**LOC_Os10g07210 – Hsp20/alpha crystallin family protein, expressed in Oryza sativa [Q7G754]**

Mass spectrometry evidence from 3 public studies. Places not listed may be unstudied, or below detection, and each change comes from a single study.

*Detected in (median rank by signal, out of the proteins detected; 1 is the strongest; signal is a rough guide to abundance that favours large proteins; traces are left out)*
  shoot (Oryza sativa with Rhizoctonia solani) | #420 of 4300 (1 study)
  shoot | #490 of 4300 (1 study)
  seedling | #1500 of 4200 (1 study)
  leaf (Oryza sativa with Magnaporthe oryzae) | #1300 of 2300 (1 study)